**Protein mono-ADP-ribosyltransferase PARP3 (Parp3) in Mus musculus**

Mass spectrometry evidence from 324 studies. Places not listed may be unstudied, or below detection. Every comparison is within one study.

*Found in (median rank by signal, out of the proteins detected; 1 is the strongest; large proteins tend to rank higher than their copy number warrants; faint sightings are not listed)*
* nucleus pulposus; #310 of 4300 (1 study)
* cortical astrocytes; #520 of 6500 (1 study)
* naive CD8+ T cells; #530 of 4700 (2 studies, 250 to 820)
* skin fibroblasts; #590 of 5400 (1 study)
* dendritic cells; #220 of 560 (1 study)
* pericytes; #660 of 5000 (1 study)
* B16-F10 cells; #880 of 7400 (1 study)
* induced regulatory T cells; #630 of 3800 (1 study)
* marginal zone B cells; #830 of 4900 (1 study)
* splenic marginal zone B cells; #830 of 4900 (1 study)
* muscle stem cells; #990 of 6900 (1 study)
* CD4+ T cells; #960 of 6300 (8 studies, middle half 840 to 1300)
* Th17 cells; #950 of 6000 (1 study)
* tenocytes; #970 of 6200 (1 study)
* naive CD4+ T cells; #600 of 2300 (2 studies, 310 to 880)
* B cells; #1100 of 6000 (3 studies, 680 to 2000)
* spleen B cells; #1100 of 5900 (2 studies, 940 to 1200)
* calvarial osteoblasts; #1000 of 4800 (1 study)
* fibroblasts; #1400 of 7900 (1 study)
* ML-1 cells; #1300 of 7000 (1 study)
* mesangial cells; #940 of 3500 (1 study)
* lung fibroblasts; #1400 of 7100 (1 study)
* tendon; #780 of 2300 (1 study)
* bEnd.3 cells; #1200 of 5300 (2 studies, 1000 to 1400)
* lymph node fibroblastic reticular cells; #880 of 2800 (1 study)
* gonadal white adipocytes; #1500 of 7600 (1 study)
* diaphragm; #1300 of 6100 (1 study)
* lymph node T cells; #1400 of 7000 (1 study)
* activated B cells; #1600 of 7800 (2 studies, 1000 to 2100)
* spleen T cells; #1000 of 3300 (1 study)
* LLC cells; #1400 of 5500 (1 study)
* thoracic aorta; #1700 of 7900 (1 study)
* T cells; #1500 of 6100 (3 studies, 650 to 3900)
* podocytes; #1400 of 5500 (2 studies, 460 to 2300)
* lung tumor; #1400 of 5500 (1 study)
* B16 cells; #1400 of 5600 (1 study)
* AML cells; #1500 of 5600 (1 study)
* embryonic fibroblasts; #1600 of 6400 (18 studies, middle half 1400 to 2200)
* epididymal white adipose tissue; #1700 of 6700 (2 studies, 890 to 2500)
* peritoneal mast cells; #1400 of 4700 (1 study)
* bone marrow-derived macrophages; #1700 of 6200 (7 studies, 1000 to 2400)
* C2C12 myotubes; #1300 of 3700 (4 studies, 1100 to 1600)
* peritoneal exudate cells; #1500 of 4700 (1 study)
* alveolar macrophages; #1400 of 4000 (1 study)
* kidney glomerulus; #2100 of 8800 (1 study)
* primary myoblasts; #1600 of 5000 (2 studies, 980 to 2200)
* cecal submucosal edema; #1000 of 2100 (1 study)
* NCU10K cells; #1400 of 3600 (1 study)
* alveolar type 2 cells; #1400 of 3700 (1 study)
* C2C12 cells; #1800 of 6100 (2 studies, 1500 to 2100)
* spinal cord macrophages; #2100 of 8400 (1 study)
* reprogrammed hepatocytes; #1400 of 3800 (1 study)
* muscle; #1400 of 3500 (2 studies, 1100 to 1700)
* flexor digitorum brevis muscle; #980 of 1700 (1 study)
* GT1-7 cells; #1500 of 3700 (1 study)
* iKras PDAC cells; #1800 of 5100 (1 study)
* BMA3.1A7 cells; #1800 of 5500 (1 study)
* visceral adipose tissue; #2000 of 6400 (2 studies, 1800 to 2200)
* TtT/GF cells; #1100 of 2000 (1 study)
* lung; #1900 of 5700 (16 studies, middle half 1300 to 2300)
* subcutaneous adipose tissue; #2000 of 6200 (2 studies, 1600 to 2300)
* liver sinusoidal endothelial cells; #2100 of 6500 (1 study)
* microglia; #2000 of 6300 (7 studies, 1400 to 3300)
* E0771 cells; #2000 of 6000 (1 study)
* sciatic nerve; #2100 of 6700 (4 studies, 1600 to 2700)
* glomerular endothelial cells; #1600 of 4000 (1 study)
* soleus muscle; #1900 of 4900 (4 studies, 1600 to 2300)
* aorta; #1800 of 4400 (3 studies, 1500 to 2300)
* spleen; #2200 of 6300 (12 studies, middle half 1800 to 3100)
* lung adenocarcinoma cells; #2000 of 5500 (1 study)
* CD8+ T cells; #2200 of 6800 (10 studies, middle half 1200 to 3000)
* immortalized macrophages; #1600 of 3400 (2 studies, 1300 to 2000)
* paw skin; #2300 of 6900 (2 studies, 2200 to 2400)
* blood myeloid cells; #2200 of 6000 (1 study)
* subcutaneous white adipose tissue; #2200 of 6100 (3 studies, 1400 to 2800)
* NIH-3T3 cells; #2000 of 4900 (7 studies, 1600 to 3500)
* NSC-34 cells; #2300 of 6300 (1 study)
* quadriceps muscle; #2000 of 4700 (2 studies, 1800 to 2100)
* adipose tissue; #2300 of 6500 (1 study)
* 3T3-L1 adipocytes; #1600 of 3000 (1 study)
* N9 microglia; #2300 of 6300 (1 study)
* hepatoma cells; #2700 of 8600 (1 study)
* immortalized bone marrow-derived macrophages; #2000 of 4400 (5 studies, 1000 to 3200)
* cancer-associated fibroblasts; #2200 of 5500 (1 study)
* colon epithelial cells; #2500 of 6800 (1 study)
* hepatocytes; #2500 of 7100 (2 studies, 1300 to 3800)
* mast cells; #2500 of 6600 (1 study)
* peripheral nerve; #1700 of 2900 (1 study)
* MutuDC cells; #2500 of 6400 (1 study)
* kidney medullary cells; #2000 of 4200 (1 study)
* preosteoclasts; #2300 of 5600 (1 study)
* heart left ventricle; #2300 of 5100 (2 studies, 2200 to 2300)
* cortical cultures; #2100 of 4200 (1 study)
* pulmonary artery smooth muscle cells; #1500 of 2200 (1 study)
* skeletal muscle; #1900 of 3700 (9 studies, middle half 1800 to 2500)
* gastrocnemius muscle; #2000 of 3800 (4 studies, 1500 to 2400)
* cerebrospinal fluid; #1700 of 2800 (1 study)
* glomeruli; #3200 of 9700 (1 study)
* liver; #2500 of 5700 (50 studies, middle half 1900 to 3000)
* colon; #2300 of 4800 (7 studies, 1400 to 3400)
* aortic root; #1700 of 2400 (1 study)
* tibialis anterior muscle; #1900 of 3000 (1 study)
* γδT17 cells; #2700 of 6100 (1 study)
* IMG microglial cells; #3000 of 7700 (2 studies, 2700 to 3400)
* bone marrow-derived dendritic cells; #2000 of 3200 (1 study)
* gonadal adipose tissue; #2800 of 6400 (1 study)
* thymus; #3100 of 7900 (2 studies, 3000 to 3200)
* jejunum; #3100 of 7600 (2 studies, 2400 to 3800)
* liver endothelial cells; #2300 of 4100 (1 study)
* liver-recruited macrophages; #2400 of 4600 (1 study)
* intestine; #3200 of 7600 (3 studies, 2200 to 4900)
* cortex; #3000 of 6700 (1 study)
* peritoneal macrophages; #3000 of 6800 (1 study)
* brain endothelial cells; #2900 of 6400 (2 studies, 1200 to 4600)
* small intestine; #2800 of 6000 (2 studies, 2500 to 3200)
* activated splenocytes; #2600 of 5000 (1 study)
* synovial fluid cells; #2100 of 3100 (1 study)
* lung neutrophils; #2300 of 4000 (2 studies, 2300 to 2400)
* Th2 cells; #3200 of 7200 (2 studies, 2100 to 4200)
* bone marrow inflammatory monocytes; #3100 of 6700 (1 study)
* heart; #2500 of 4500 (10 studies, middle half 2400 to 3100)
* BV-2 cells; #3000 of 6200 (3 studies, 2900 to 3000)
* cultured microglia; #3200 of 7000 (1 study)
* right atrium; #2900 of 5500 (2 studies, 2500 to 3200)
* large intestine; #3400 of 7300 (1 study)
* left atrium; #2900 of 5300 (2 studies, 2600 to 3200)
* gastric epithelial cells; #2600 of 4400 (1 study)
* CLU177 cells; #2600 of 4100 (1 study)
* pancreatic cancer cells; #3400 of 7100 (1 study)
* brown adipose tissue; #3000 of 5300 (6 studies, 2000 to 3900)
* cortical cultures (Mus musculus with Human alphaherpesvirus 1); #2600 of 4100 (1 study)
* Hepa 1-6 cells; #3600 of 7800 (1 study)
* kidney; #3100 of 5800 (12 studies, middle half 2400 to 3500)
* cardiomyocytes; #3100 of 5800 (2 studies, 2800 to 3500)
* stomach; #3700 of 7700 (3 studies, 3600 to 4200)
* striatum; #3900 of 8800 (1 study)
* AML12 cells; #3200 of 5800 (2 studies, 2100 to 4300)
* bone marrow neutrophils; #2800 of 4200 (1 study)
* kidney tubules; #3500 of 6600 (1 study)
* lineage-negative bone marrow cells; #2800 of 4000 (1 study)
* right ventricle; #3100 of 4900 (2 studies, 3000 to 3100)
* pancreas; #3900 of 7400 (2 studies, 2700 to 5100)
* ovary; #3800 of 6900 (2 studies, 2500 to 5100)
* dorsal root ganglion; #4300 of 8800 (2 studies, 4200 to 4500)
* cytotoxic T cells; #3800 of 6700 (4 studies, 3500 to 4200)
* retina; #3100 of 4500 (1 study)
* left ventricle; #3400 of 5200 (2 studies, 3000 to 3900)
* spinal cord neural stem cells; #3500 of 5400 (1 study)
* forearm bone; #3900 of 6400 (1 study)
* LM3 cells; #3700 of 5800 (1 study)
* blood progenitor cells; #4400 of 8300 (1 study)
* glomerulus; #4300 of 7400 (2 studies, 4200 to 4500)
* RAW264.7 cells; #3700 of 5500 (2 studies, 3200 to 4300)
* pelvis; #4000 of 6100 (1 study)
* small cell lung cancer cells; #3900 of 5700 (1 study)
* brain; #5100 of 9400 (3 studies, 3700 to 6300)
* femur; #4200 of 6200 (1 study)
* colon epithelium (Mus musculus with Citrobacter rodentium); #4200 of 6300 (1 study)
* distal colon; #4100 of 6000 (1 study)
* ileum; #4200 of 6100 (1 study)
* forebrain; #4800 of 7600 (1 study)
* intestinal epithelial cells; #5000 of 7300 (1 study)
* mammary xenograft tumor (Homo sapiens with Mus musculus); #5700 of 8300 (1 study)

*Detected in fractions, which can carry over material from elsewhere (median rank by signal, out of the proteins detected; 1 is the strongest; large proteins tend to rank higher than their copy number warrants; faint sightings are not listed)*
* liver, pericentric heterochromatin; #440 of 2100 (1 study)
* primary myoblasts, cytoplasm; #760 of 3800 (1 study)
* liver, nucleus; #770 of 2800 (1 study)
* bone marrow, cytoplasm; #1500 of 7300 (1 study)
* heart left ventricle, soluble fraction; #1600 of 5500 (1 study)
* bone marrow, membranes; #2000 of 8900 (1 study)

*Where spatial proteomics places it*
* cytoplasm; liver

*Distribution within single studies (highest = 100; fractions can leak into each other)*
* mesangial cells 100, glomerular endothelial cells 45, podocytes 18
* spleen 100, thymus 26
* microglia 100, BV-2 cells 45, cultured microglia 29
* liver 100, kidney 75, brain 38
* lung 100, gonadal adipose tissue 54, subcutaneous white adipose tissue 51, kidney 49, down to brain 13
* paw skin 100, sciatic nerve 83, dorsal root ganglion 38, dorsal spinal cord 8

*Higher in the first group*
* trametinib plus nintedanib (3 days) vs untreated [secreted proteins in concentrated culture supernatant of mouse 9091 pancreatic cancer cells]: 1.5× (n=3)
* trametinib plus nintedanib (7 days) vs untreated [secreted proteins in concentrated culture supernatant of mouse 9091 pancreatic cancer cells]: 3.3× (n=3)
* Myc knockout vs control [splenic follicular B cells from mice, sorted and activated in culture with anti-IgM and IL-4 for 24 h]: 1.9× (n=3)
* myeloid PTP1B knockout vs wild type, both infected with Candida albicans for 8 h [bone marrow-derived macrophages from PTP1B-floxed (wild-type) mice infected with Candida albicans]: 2.7× (n=4)
* Cct8 knockout vs wild type, resting [naive CD4 T cells sorted from lymph nodes of mice]: 1.9× (n=3)
* 50 nM rapamycin (40 h) vs DMSO in control cells [mouse EPP2 pancreatic cancer cells with doxycycline-induced Cas9]: 1.5× (n=5)
* 50 nM rapamycin (40 h) vs DMSO in Ctu1 knockout cells [mouse EPP2 pancreatic cancer cells with doxycycline-induced Cas9]: 2× (n=5)
* 50 nM rapamycin (40 h) vs DMSO in Elp3 knockout cells [mouse EPP2 pancreatic cancer cells with doxycycline-induced Cas9]: 2× (n=5)
* Rbm20 R636Q knock-in vs wild type [NP-40 soluble fraction of left ventricles of 14-17 week old mice]: 1.5× (n=6)
* day 4 neutrophils vs day 0 progenitors, control cells [neutrophils differentiated from mouse Hoxb8 cells for 4 days vs mouse Hoxb8 cell-derived progenitors, before differentiation]: 2.4× (n=3)
* LPS (24 h) vs untreated, in wild type cells [immortalized adult-derived mouse microglial (IMG) cells]: 1.6× (n=3)
* extracellular Kdo2-lipid A (1 ng/mL, 24 h) vs untreated [immortalized bone-marrow-derived macrophages from mice]: 1.6× (n=3)
* Pam3CSK4 priming then transfected Kdo2-lipid A vs untreated [immortalized bone-marrow-derived macrophages from mice]: 1.7× (n=3)
* Mycobacterium tuberculosis infection (MOI 5, 24 h) vs uninfected [J774.2 mouse macrophage cells]: 1.9× (n=3)
* 4 weeks vs 1 week of age [kidney of C57BL/6J mice]: 2.8× (n=10)
* liver-specific Uox knockout vs control [kidney of mice with hepatocyte-specific Uox deletion and control mice]: 2.2× (n=6)
* Apc/Smad4 intestinal cancer cachexia vs wild-type littermates, females [liver of C57BL/6N-background mice]: 2.1× (n=2)
* Apc/Smad4 intestinal cancer cachexia vs wild-type littermates, males [liver of C57BL/6N-background mice]: 1.9× (n=2)
* SEKI melanoma xenograft cachexia vs tumour-free controls, females [liver of BALB/c nude mice]: 1.5× (n=2)
* SEKI melanoma xenograft cachexia vs tumour-free controls, males [liver of BALB/c nude mice]: 1.3× (n=2)
* HPRT1 DsiRNA lipid nanoparticles vs no lipid nanoparticles, LDLR knockout [liver of mice]: 2.1× (n=3)
* hepatocyte Tsc1 knockout with RagA GTP vs wild type [livers of adult female mice after 24 h fasting]: 1.5× (n=4)
* liver-specific Lonp1 knockout vs wild type [liver of mice]: 1.6× (n=3)
* bleomycin-induced fibrosis at day 28 vs healthy day 0 [lung tissue of mice]: 2× (n=4)
* bleomycin vs saline, in Vcan heterozygous mice [lung tissue of mice]: quantified only in Vcan+/- bleomycin (n=3)
* bleomycin (21 days) vs PBS, in wild type [lung of adult C57BL/6J mice]: 1.5× (n=3)
* 32 °C vs 37 °C, both in 350 mOsm/l medium [quiescent primary lung fibroblasts from mice, grown to confluence in culture]: 1.9× (n=2)
* LPS (100 ng/ml, 24 h) vs untrained [macrophages differentiated in culture from mouse Hoxb8 progenitors with M-CSF]: 1.7× (n=4)
* poly(I:C) (10 µg/ml, 24 h) vs untrained [macrophages differentiated in culture from mouse Hoxb8 progenitors with M-CSF]: 2× (n=4)
* IgE and IL-33 vs untreated [cultured primary mouse mast cells]: 1.6× (n=4)
* Tmed6 knockdown vs control [mouse MIN6 pancreatic beta-cells]: 1.7× (n=4)
* rd10 (vehicle-treated) vs normal C57BL/6J [neural retina of mice at postnatal day 18]: 2.2× (n=4)
* cerulein-induced acute pancreatitis vs sham [pancreas of mice]: 2.7× (n=6)
* treated vs untreated [proximal colon of mice]: 1.6× (n=8)
* IFN-γ and LPS (24 h) vs untreated [mouse RAW264.7 macrophage cell line]: 2.6× (n=3, technical repeats)
* LPS vs untreated, in ROSA control knockout cells [RAW264.7-Dox-Cas9 mouse macrophage cells with Cas9 induced by doxycycline]: 1.5× (n=3)
* 4 weeks vs 1 week of age [spleen of C57BL/6J mice]: 3.5× (n=10)
* smooth muscle-specific LRP1 knockout vs wild type [superior mesenteric artery of 14-week-old mice]: 1.6× (n=4)

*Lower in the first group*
* LPS + IL-4 stimulation vs naive [primary B cells from mouse lymph nodes, activated in culture]: 2.7× (n=3)
* activated vs naive [primary B cells from mouse lymph nodes]: 2.3× (n=3)
* LPS and IL-4 (24 h) vs naive [CD19+ B cells sorted from lymph nodes of adult C57BL/6 mice]: 2.1× (n=3)
* TLR9 ligand added vs none, in wild-type B cells stimulated with anti-IgM and anti-CD40 [splenic CD23+ B cells from mice, purified and stimulated in vitro]: 1.8× (n=4)
* TLR9 ligand added vs none, in Rock1 knockout B cells stimulated with anti-IgM and anti-CD40 [splenic CD23+ B cells from mice, purified and stimulated in vitro]: 1.8× (n=4)
* anti-CD40 + IL-4 (40 h) vs naive [B cells purified from lymph nodes of adult C57BL/6 mice]: 3.2× (n=3)
* anti-IgM (40 h) vs naive [B cells purified from lymph nodes of adult C57BL/6 mice]: 3.8× (n=3)
* anti-IgM + anti-CD40 (40 h) vs naive [B cells purified from lymph nodes of adult C57BL/6 mice]: 4.4× (n=3)
* anti-IgM + anti-CD40 + IL-4 (40 h) vs naive [B cells purified from lymph nodes of adult C57BL/6 mice]: 5.5× (n=3)
* anti-IgM + IL-4 (40 h) vs naive [B cells purified from lymph nodes of adult C57BL/6 mice]: 4.7× (n=3)
* Compound 27 Elovl1 inhibitor (7 days) vs vehicle [membrane fraction of bone marrow cells from INR leukemic mice co-cultured with bone marrow endothelial cells]: 2.1× (n=3)
* St8sia4 knockout vs wild type [inflammatory monocytes isolated from bone marrow of mice]: 2.1× (n=4)
* sorafenib vs DMSO [C2C12 mouse myotubes]: 2.7× (n=3)
* CD3/CD28 stimulation for 48 h vs not stimulated, Foxk1 knockout [CD8+ T cells from wild-type mice]: 3.7× (n=4)
* wild-type C. rodentium-attached cells (6 dpi) vs uninfected [EpCAM+ colonic epithelial cells sorted from distal colon of C57BL/6 mice]: 1.8× (n=3)
* CRM12 C. rodentium-attached cells (6 dpi) vs uninfected [EpCAM+ colonic epithelial cells sorted from distal colon of C57BL/6 mice]: 2.2× (n=3)
* C. rodentium-attached vs non-attached cells, wild-type infection at 6 dpi [EpCAM+ colonic epithelial cells sorted from distal colon of C57BL/6 mice]: 1.6× (n=3)
* C. rodentium-attached vs non-attached cells, CRM12 infection at 6 dpi [EpCAM+ colonic epithelial cells sorted from distal colon of C57BL/6 mice]: 1.7× (n=3)
* CYLD-deficient vs wild-type, day 4 of reprogramming [mouse embryonic fibroblasts and early iPSC colonies during reprogramming with Yamanaka factors]: 1.6× (n=3)
* day 3 vs day 0 of reprogramming, wild-type [mouse embryonic fibroblasts and early iPSC colonies during reprogramming with Yamanaka factors]: 2× (n=3)
* extracellular lipid IVa vs extracellular Kdo2-lipid A (1 ng/mL, 24 h) [immortalized bone-marrow-derived macrophages from mice]: 2.1× (n=3)
* LPS (6 h) vs untreated, in MARCKS knockout cells [immortalized mouse macrophages with CRISPR MARCKS knockout]: 1.5× (n=3)
* low arginine vs normal arginine medium, both with DMSO [mouse MBEC4 brain microvascular endothelial cells]: 1.5× (n=3)
* 24 h activation with anti-CD3/CD28 vs resting, young mice [naive CD4+ T cells purified from spleens of mice]: 2.4× (n=3)
* valinomycin vs vehicle [mouse NIH-3T3 fibroblasts]: quantified only in DMSO control (n=3)
* p300/CBP double knockout (day 3) vs wild type [tibialis anterior skeletal muscle of adult mice]: 1.3× (n=3)

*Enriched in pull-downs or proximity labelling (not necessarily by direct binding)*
* EdU pulse vs DMSO control, harvested immediately [streptavidin pull-downs of EdU-labelled DNA-bound proteins from murine polyomavirus-infected C57 mouse embryonic fibroblasts]: 6.5× (n=5)
* EdU pulse-chase (2 h) vs DMSO control with 2 h chase [streptavidin pull-downs of EdU-labelled DNA-bound proteins from murine polyomavirus-infected C57 mouse embryonic fibroblasts]: 9.8× (n=5)
* double-stranded ISD vs single-stranded ISD DNA [nucleic acid affinity pull-downs from lysates of mouse RAW 264.7 macrophages]: quantified only in dsISD DNA (n=4)

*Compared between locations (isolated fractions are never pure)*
* isolated brain endothelial cells vs full brain tissue [Mus musculus]: quantified only in Brain endothelial cells (n=4)
* distal vs proximal colon epithelium [Mus musculus]: 2× higher (n=4)
* dorsal spinal cord vs dorsal root ganglia [Mus musculus]: 4.6× lower (n=6)
* kidney vs brain [Mus musculus]: 1.9× higher (n=2)
* kidney vs liver, ZT4 [Mus musculus nuclear extract]: 2.2× lower (n=3)
* liver vs brain [Mus musculus]: 2.6× higher (n=2)
* mesangial cells vs endothelial cells [Mus musculus]: 2.2× higher (n=5)
* pDC vs cDC1 [Mus musculus]: 2.6× higher (n=4)
* pDC vs cDC2 [Mus musculus]: 2× higher (n=4)
* podocytes vs endothelial cells [Mus musculus]: 2.5× lower (n=5)
* thymus vs spleen [Mus musculus]: 4.1× lower (n=3)

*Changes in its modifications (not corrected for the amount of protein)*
* S8 phosphorylation (Q3ULW8): BCNU and auranofin (2 h) vs untreated, both without insulin [3T3-L1 adipocytes differentiated in culture from fibroblasts]: 3.3× higher (n=4)
* S8 phosphorylation (Q3ULW8): insulin stimulation vs no insulin, both untreated [3T3-L1 adipocytes differentiated in culture from fibroblasts]: 6.7× higher (n=4)
* S8 phosphorylation (Q3ULW8): insulin (100 nM, 10 min) vs no insulin, in control cells [mouse 3T3-L1 adipocytes differentiated in culture]: quantified only in control insulin (n=6)
* T21 phosphorylation (Q3ULW8): 450 mOsm/l medium vs 350 mOsm/l control, both at 37 °C [quiescent primary lung fibroblasts from mice, grown to confluence in culture]: 1.7× lower (n=2)